**MECR (mitochondrial trans-2-enoyl-CoA reductase), Equus caballus**

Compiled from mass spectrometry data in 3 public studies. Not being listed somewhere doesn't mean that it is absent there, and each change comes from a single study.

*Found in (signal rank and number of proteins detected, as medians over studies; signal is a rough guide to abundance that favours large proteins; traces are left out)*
right ventricle; rank 620 of 4600 (1 study)
left ventricle; rank 580 of 3600 (2 studies, 560 to 600)
right atrium; rank 610 of 3900 (2 studies, 590 to 630)
left atrium; rank 580 of 3100 (3 studies, 580 to 690)